## Proteins co-purifying with FLAG-tagged ASDURF from human HEK293T cells

ASDURF is a small protein encoded by an upstream open reading frame in the 5' untranslated region of the ASNSD1 mRNA. The study proposes that it is a beta-prefoldin-like subunit of the PAQosome (R2TP/prefoldin-like complex), an HSP90 co-chaperone assembly that helps build several multiprotein complexes. FLAG-tagged ASDURF was transiently expressed in human HEK293T cells and affinity-purified with anti-FLAG beads, and the result was compared with purifications from cells carrying the empty FLAG vector.

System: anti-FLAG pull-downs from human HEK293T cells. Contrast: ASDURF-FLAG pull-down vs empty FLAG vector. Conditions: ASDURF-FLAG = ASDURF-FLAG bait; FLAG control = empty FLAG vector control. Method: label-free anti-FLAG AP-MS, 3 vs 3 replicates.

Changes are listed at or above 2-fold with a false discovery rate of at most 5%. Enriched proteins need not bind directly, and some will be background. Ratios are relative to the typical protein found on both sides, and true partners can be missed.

Of 177 proteins compared, 20 were enriched.

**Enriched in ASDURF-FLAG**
HSPA8 [P11142]: 8.9×, 3/3 agree; HSPA1B/HSPA1A [P0DMV9]: 7.7×, 3/3 agree; NKAP/NKAPL [Q8N5F7]: 2.2×, 3/3 agree.

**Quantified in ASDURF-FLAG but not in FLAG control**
ASDURF [L0R819]: 3/3 replicates; PFDN6 [O15212]: 3/3 replicates; PFDN5 [Q99471]: 3/3 replicates; VBP1 [P61758]: 3/3 replicates; PFDN2 [Q9UHV9]: 3/3 replicates; DNAAF10 [Q96MX6]: 3/3 replicates; PFDN4 [Q9NQP4]: 3/3 replicates; URI1 [O94763]: 3/3 replicates; RPAP3 [Q9H6T3]: 3/3 replicates; PDRG1 [Q9NUG6]: 3/3 replicates; HSPA5 [P11021]: 3/3 replicates; HSPA9 [P38646]: 3/3 replicates.
UXT [Q9UBK9]: 3/3 replicates; RUVBL1 [Q9Y265]: 3/3 replicates; POLR2E [P19388]: 3/3 replicates; PIH1D1 [Q9NWS0]: 3/3 replicates; RPS27A [P62979]: 3/3 replicates.

Most proteins found only with the bait belong to the PAQosome: the prefoldin-like subunits PFDN2, PFDN6, UXT, URI1 and PDRG1, plus RPAP3 and DNAAF10 (WDR92); the canonical prefoldin subunits PFDN4, PFDN5 and VBP1 also co-purify. HSP70 family chaperones also co-purify, which is common for overexpressed baits. The bait was overexpressed, so some interactions may be stronger than at endogenous levels.